## TG 60:12

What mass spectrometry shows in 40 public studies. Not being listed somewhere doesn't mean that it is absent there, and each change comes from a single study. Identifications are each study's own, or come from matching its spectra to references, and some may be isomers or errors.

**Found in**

• blood plasma (Homo sapiens)  8 studies
• liver (Mus musculus)  5 studies
• blood serum (Homo sapiens)  3 studies
• retina (Mus musculus)  3 studies
• blood plasma (Mus musculus)  3 studies
• kidney (Mus musculus)  2 studies
• sciatic nerve (Mus musculus)  2 studies
• skeletal muscle (Mus musculus)  2 studies
• cerebral cortex (Mus musculus)  2 studies
• pancreatic cyst fluid (Homo sapiens)  1 study
• BT-549 cells (Homo sapiens)  1 study
• prostate (Homo sapiens)  1 study
• hepatocytes (Homo sapiens)  1 study
• feces (Homo sapiens)  1 study
• thyroid (Homo sapiens)  1 study
• frontal cortex (Homo sapiens)  1 study
• Hep3B cells (Homo sapiens)  1 study
• heart (Mus musculus)  1 study
• dorsal root ganglion (Mus musculus)  1 study
• macrophages (Mus musculus)  1 study
• epididymal adipose tissue (Mus musculus)  1 study
• lung airways (Mus musculus)  1 study
• blood serum (Mus musculus)  1 study
• blood plasma (Rattus norvegicus)  1 study
• supraspinatus muscle (Rattus norvegicus)  1 study
• liver (Rattus norvegicus)  1 study
• blood serum (Rattus norvegicus)  1 study

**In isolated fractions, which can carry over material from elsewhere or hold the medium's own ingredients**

• frontal cortex, extracellular vesicles (Homo sapiens)  1 study

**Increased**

• high-fat diet vs control diet, at 16 weeks [blood plasma of male C57BL/6 mice]: 2.8× (n=10)
• high-fat diet vs control diet, at 24 weeks [blood plasma of male C57BL/6 mice]: 3.8× (n=8)
• repeated closed-head impacts vs sham, 4 h after [serum of adult male and female Sprague-Dawley rats]: 1.9× (n=11)
• eleostearic acid (25 µM, 8 h) vs vehicle, both with non-targeting siRNA [human BT-549 breast cancer cells]: 7.1× (n=3)
• eleostearic acid (25 µM, 8 h) vs vehicle, both with ACSL1 siRNA [human BT-549 breast cancer cells]: 7.1× (n=3)
• fish oil vs control [colon of rats]: 28× (n=3)
• fish oil vs no fish oil, both with AOM [colon of rats]: 51× (n=3)
• high-fat diet vs control diet, at 24 weeks [dorsal root ganglia of male C57BL/6 mice]: 2.2× (n=10)
• naphthalene (24 h) vs control [microdissected lung conducting airways of female mice]: 2.3× (n=6)
• db/db diabetic vs db/m control [sciatic nerve of mice]: 2.1× (n=10)
• 10 days after rotator cuff tear vs before tear [left supraspinatus muscle of rats]: 7.3× (n=5)
• 30 days after rotator cuff tear vs before tear [left supraspinatus muscle of rats]: 7.5× (n=5)
• 60 days after rotator cuff tear vs before tear [left supraspinatus muscle of rats]: 17× (n=5)

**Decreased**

• diet reversal to 10% fat vs continued high-fat diet, at 24 weeks [blood plasma of male C57BL/6 mice]: 1.8× (n=8)
• high-fat diet with placebo vs chow diet [plasma of C57BL/6J mice from Jackson Laboratory]: 2.3× (n=3)
• high-fat diet with placebo vs chow diet [plasma of 129S1/SvImJ mice from Jackson Laboratory]: 3.6× (n=4)
• high-fat diet with placebo vs chow diet [plasma of 129S6/SvEvTac mice from Taconic Farms]: 5.6× (n=4)
• neonatal bisphenol A vs vehicle, measured at 70 days [liver of 70-day-old male Sprague Dawley rats]: 3× (n=5)